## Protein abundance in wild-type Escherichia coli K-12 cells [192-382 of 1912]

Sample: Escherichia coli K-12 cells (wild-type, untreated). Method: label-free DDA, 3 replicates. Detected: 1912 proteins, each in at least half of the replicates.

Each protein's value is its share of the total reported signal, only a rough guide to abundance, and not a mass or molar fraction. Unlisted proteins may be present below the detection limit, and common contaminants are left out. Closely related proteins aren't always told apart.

| rank | gene | description | abundance (ppm) |
| --- | --- | --- | --- |
| 192 | ompT | Protease 7 | 930 |
| 193 | fklB | FKBP-type 22 kDa peptidyl-prolyl cis-trans isomerase | 930 |
| 194 | gadB | Glutamate decarboxylase beta | 930 |
| 195 | asnS | Asparagine--tRNA ligase | 900 |
| 196 | cyoA | Cytochrome bo(3) ubiquinol oxidase subunit 2 | 900 |
| 197 | guaA | GMP synthase [glutamine-hydrolyzing] | 900 |
| 198 | hfq | RNA-binding protein Hfq | 900 |
| 199 | sseA | 3-mercaptopyruvate sulfurtransferase | 890 |
| 200 | tsr | Methyl-accepting chemotaxis protein I | 890 |
| 201 | aroC | Chorismate synthase | 880 |
| 202 | yaeH | UPF0325 protein YaeH | 880 |
| 203 | rpiA | Ribose-5-phosphate isomerase A | 880 |
| 204 | efp | Elongation factor P | 880 |
| 205 | accC | Biotin carboxylase | 870 |
| 206 | tcyJ | L-cystine-binding protein TcyJ | 870 |
| 207 | bipA | Large ribosomal subunit assembly factor BipA | 860 |
| 208 | aspS | Aspartate--tRNA ligase | 860 |
| 209 | luxS | S-ribosylhomocysteine lyase | 840 |
| 210 | uspA | Universal stress protein A | 840 |
| 211 | aspA | Aspartate ammonia-lyase | 840 |
| 212 | cspD | Cold shock-like protein CspD | 820 |
| 213 | maeB | NADP-dependent malic enzyme | 810 |
| 214 | tolC | Outer membrane protein TolC | 810 |
| 215 | kdsA | 2-dehydro-3-deoxyphosphooctonate aldolase | 810 |
| 216 | atpH | ATP synthase subunit delta | 800 |
| 217 | bcp | Peroxiredoxin Bcp | 800 |
| 218 | cheW | Chemotaxis protein CheW | 800 |
| 219 | galU | UTP--glucose-1-phosphate uridylyltransferase | 790 |
| 220 | ihfA | Integration host factor subunit alpha | 790 |
| 221 | glmS | Glutamine--fructose-6-phosphate aminotransferase [isomerizing] | 790 |
| 222 | adhE | Bifunctional aldehyde-alcohol dehydrogenase AdhE | 780 |
| 223 | proS | Proline--tRNA ligase | 780 |
| 224 | upp | Uracil phosphoribosyltransferase | 780 |
| 225 | nuoB | NADH-quinone oxidoreductase subunit B | 780 |
| 226 | guaB | Inosine-5'-monophosphate dehydrogenase | 770 |
| 227 | atpG | ATP synthase gamma chain | 760 |
| 228 | lysS | Lysine--tRNA ligase | 760 |
| 229 | pfkA | ATP-dependent 6-phosphofructokinase isozyme 1 | 760 |
| 230 | yjiH | Uncharacterized protein YjiH | 760 |
| 231 | yebC | Probable transcriptional regulatory protein YebC | 760 |
| 232 | selD | Selenide, water dikinase | 760 |
| 233 | slp | Outer membrane protein Slp | 760 |
| 234 | rpsQ | Small ribosomal subunit protein uS17 | 750 |
| 235 | pykA | Pyruvate kinase II | 750 |
| 236 | rne | Ribonuclease E | 750 |
| 237 | cyoB | Cytochrome bo(3) ubiquinol oxidase subunit 1 | 740 |
| 238 | iscS | Cysteine desulfurase IscS | 740 |
| 239 | hldD | ADP-L-glycero-D-manno-heptose-6-epimerase | 740 |
| 240 | deoB | Phosphopentomutase | 730 |
| 241 | nusA | Transcription termination/antitermination protein NusA | 730 |
| 242 | gmhA | Phosphoheptose isomerase | 730 |
| 243 | ydgH | Protein YdgH | 730 |
| 244 | deoD | Purine nucleoside phosphorylase DeoD-type | 730 |
| 245 | alaS | Alanine--tRNA ligase | 720 |
| 246 | ybiT | Probable ATP-binding protein YbiT | 720 |
| 247 | manA | Mannose-6-phosphate isomerase | 710 |
| 248 | rpoD | RNA polymerase sigma factor RpoD | 710 |
| 249 | mreB | Cell shape-determining protein MreB | 710 |
| 250 | secB | Protein-export protein SecB | 700 |
| 251 | ileS | Isoleucine--tRNA ligase | 700 |
| 252 | fur | Ferric uptake regulation protein | 680 |
| 253 | gltX | Glutamate--tRNA ligase | 680 |
| 254 | degP | Periplasmic serine endoprotease DegP | 680 |
| 255 | panB | 3-methyl-2-oxobutanoate hydroxymethyltransferase | 680 |
| 256 | pheT | Phenylalanine--tRNA ligase beta subunit | 680 |
| 257 | fimC | Chaperone protein FimC | 670 |
| 258 | pepB | Peptidase B | 670 |
| 259 | potD | Spermidine/putrescine-binding periplasmic protein | 670 |
| 260 | ahpF | Alkyl hydroperoxide reductase subunit F | 670 |
| 261 | glyS | Glycine--tRNA ligase beta subunit | 670 |
| 262 | pal | Peptidoglycan-associated lipoprotein | 650 |
| 263 | agp | Glucose-1-phosphatase | 650 |
| 264 | dapA | 4-hydroxy-tetrahydrodipicolinate synthase | 640 |
| 265 | ettA | Energy-dependent translational throttle protein EttA | 640 |
| 266 | pepN | Aminopeptidase N | 640 |
| 267 | bamA | Outer membrane protein assembly factor BamA | 640 |
| 268 | ydfG | NADP-dependent 3-hydroxy acid dehydrogenase YdfG | 640 |
| 269 | pntA | NAD(P) transhydrogenase subunit alpha | 630 |
| 270 | ssb | Single-stranded DNA-binding protein | 620 |
| 271 | nuoA | NADH-quinone oxidoreductase subunit A | 620 |
| 272 | rbfA | 30S ribosome-binding factor | 620 |
| 273 | hybC | Hydrogenase-2 large chain | 620 |
| 274 | leuS | Leucine--tRNA ligase | 620 |
| 275 | nagE | PTS system N-acetylglucosamine-specific EIICBA component | 620 |
| 276 | tdh | L-threonine 3-dehydrogenase | 620 |
| 277 | clpP | ATP-dependent Clp protease proteolytic subunit | 620 |
| 278 | sspA | Stringent starvation protein A | 610 |
| 279 | wzzB | Chain length determinant protein | 600 |
| 280 | secY | Protein translocase subunit SecY | 600 |
| 281 | serS | Serine--tRNA ligase | 600 |
| 282 | nfuA | Fe/S biogenesis protein NfuA | 590 |
| 283 | fis | DNA-binding protein Fis | 590 |
| 284 | accD | Acetyl-coenzyme A carboxylase carboxyl transferase subunit beta | 590 |
| 285 | osmE | Osmotically-inducible putative lipoprotein OsmE | 580 |
| 286 | valS | Valine--tRNA ligase | 580 |
| 287 | glyQ | Glycine--tRNA ligase alpha subunit | 580 |
| 288 | fldA | Flavodoxin 1 | 580 |
| 289 | msrA | Peptide methionine sulfoxide reductase MsrA | 570 |
| 290 | fumA | Fumarate hydratase class I, aerobic | 570 |
| 291 | ygfK | Putative oxidoreductase YgfK | 570 |
| 292 | fbp | Fructose-1,6-bisphosphatase class 1 | 560 |
| 293 | glmM | Phosphoglucosamine mutase | 560 |
| 294 | pyrG | CTP synthase | 560 |
| 295 | pepQ | Xaa-Pro dipeptidase | 550 |
| 296 | lipA | Lipoyl synthase | 550 |
| 297 | pyrB | Aspartate carbamoyltransferase catalytic subunit | 550 |
| 298 | atpC | ATP synthase epsilon chain | 550 |
| 299 | ygfZ | tRNA-modifying protein YgfZ | 540 |
| 300 | katG | Catalase-peroxidase | 540 |
| 301 | gyrA | DNA gyrase subunit A | 530 |
| 302 | dcrB | Inner membrane lipoprotein DcrB | 530 |
| 303 | lepA | Elongation factor 4 | 530 |
| 304 | trg | Methyl-accepting chemotaxis protein III | 520 |
| 305 | hisS | Histidine--tRNA ligase | 520 |
| 306 | lptB | Lipopolysaccharide export system ATP-binding protein LptB | 520 |
| 307 | fkpA | FKBP-type peptidyl-prolyl cis-trans isomerase FkpA | 520 |
| 308 | fabZ | 3-hydroxyacyl-[acyl-carrier-protein] dehydratase FabZ | 510 |
| 309 | nuoI | NADH-quinone oxidoreductase subunit I | 510 |
| 310 | hslU | ATP-dependent protease ATPase subunit HslU | 500 |
| 311 | fabF | 3-oxoacyl-[acyl-carrier-protein] synthase 2 | 500 |
| 312 | pyrI | Aspartate carbamoyltransferase regulatory chain | 500 |
| 313 | nfsB | Oxygen-insensitive NAD(P)H nitroreductase | 500 |
| 314 | dadA | D-amino acid dehydrogenase | 490 |
| 315 | btsT | Pyruvate/proton symporter BtsT | 490 |
| 316 | proX | Glycine betaine/proline betaine-binding periplasmic protein | 490 |
| 317 | ydjA | Putative NAD(P)H nitroreductase YdjA | 490 |
| 318 | hisJ | Histidine-binding periplasmic protein | 490 |
| 319 | accB | Biotin carboxyl carrier protein of acetyl-CoA carboxylase | 490 |
| 320 | aphA | Class B acid phosphatase | 480 |
| 321 | nusG | Transcription termination/antitermination protein NusG | 480 |
| 322 | bamC | Outer membrane protein assembly factor BamC | 480 |
| 323 | greA | Transcription elongation factor GreA | 480 |
| 324 | dctA | Aerobic C4-dicarboxylate transport protein | 470 |
| 325 | pepP | Xaa-Pro aminopeptidase | 470 |
| 326 | yfbU | UPF0304 protein YfbU | 470 |
| 327 | asd | Aspartate-semialdehyde dehydrogenase | 470 |
| 328 | pspE | Thiosulfate sulfurtransferase PspE | 470 |
| 329 | pntB | NAD(P) transhydrogenase subunit beta | 460 |
| 330 | fabH | Beta-ketoacyl-[acyl-carrier-protein] synthase III | 460 |
| 331 | lrp | Leucine-responsive regulatory protein | 460 |
| 332 | add | Adenosine deaminase | 460 |
| 333 | acrA | Multidrug efflux pump subunit AcrA | 460 |
| 334 | accA | Acetyl-coenzyme A carboxylase carboxyl transferase subunit alpha | 460 |
| 335 | moaB | Molybdenum cofactor biosynthesis protein B | 460 |
| 336 | ldhA | D-lactate dehydrogenase | 450 |
| 337 | grxB | Glutaredoxin 2 | 450 |
| 338 | ychF | Ribosome-binding ATPase YchF | 450 |
| 339 | sthA | Soluble pyridine nucleotide transhydrogenase | 450 |
| 340 | trxA | Thioredoxin 1 | 450 |
| 341 | glf | UDP-galactopyranose mutase | 450 |
| 342 | hdhA | 7alpha-hydroxysteroid dehydrogenase | 450 |
| 343 | ribE | 6,7-dimethyl-8-ribityllumazine synthase | 450 |
| 344 | ribC | Riboflavin synthase | 450 |
| 345 | pheS | Phenylalanine--tRNA ligase alpha subunit | 450 |
| 346 | sdaB | L-serine dehydratase 2 | 440 |
| 347 | eda | KHG/KDPG aldolase | 440 |
| 348 | infA | Translation initiation factor IF-1 | 440 |
| 349 | ftsH | ATP-dependent zinc metalloprotease FtsH | 440 |
| 350 | nagB | Glucosamine-6-phosphate deaminase | 440 |
| 351 | metK | S-adenosylmethionine synthase | 440 |
| 352 | glpD | Aerobic glycerol-3-phosphate dehydrogenase | 430 |
| 353 | glnS | Glutamine--tRNA ligase | 430 |
| 354 | tyrS | Tyrosine--tRNA ligase | 430 |
| 355 | cpdB | 2',3'-cyclic-nucleotide 2'-phosphodiesterase/3'-nucleotidase | 430 |
| 356 | dsbA | Thiol:disulfide interchange protein DsbA | 430 |
| 357 | trxB | Thioredoxin reductase | 420 |
| 358 | prfB | Peptide chain release factor RF2 | 420 |
| 359 | secA | Protein translocase subunit SecA | 420 |
| 360 | modA | Molybdate-binding protein ModA | 420 |
| 361 | metG | Methionine--tRNA ligase | 420 |
| 362 | maeA | NAD-dependent malic enzyme | 410 |
| 363 | pyrH | Uridylate kinase | 410 |
| 364 | suhB | Nus factor SuhB | 410 |
| 365 | purB | Adenylosuccinate lyase | 410 |
| 366 | purC | Phosphoribosylaminoimidazole-succinocarboxamide synthase | 410 |
| 367 | flgE | Flagellar hook protein FlgE | 410 |
| 368 | malT | HTH-type transcriptional regulator MalT | 400 |
| 369 | hflK | Modulator of FtsH protease HflK | 400 |
| 370 | surA | Chaperone SurA | 400 |
| 371 | frdA | Fumarate reductase flavoprotein subunit | 400 |
| 372 | lon | Lon protease | 400 |
| 373 | dacA | D-alanyl-D-alanine carboxypeptidase DacA | 400 |
| 374 | ppiD | Periplasmic chaperone PpiD | 400 |
| 375 | rraA | Regulator of ribonuclease activity A | 390 |
| 376 | sdaC | Serine transporter SdaC | 390 |
| 377 | iscU | Iron-sulfur cluster assembly scaffold protein IscU | 390 |
| 378 | malM | Maltose operon periplasmic protein | 390 |
| 379 | flgH | Flagellar L-ring protein | 390 |
| 380 | lldD | L-lactate dehydrogenase | 390 |
| 381 | apt | Adenine phosphoribosyltransferase | 390 |
| 382 | mrp | Iron-sulfur cluster carrier protein | 390 |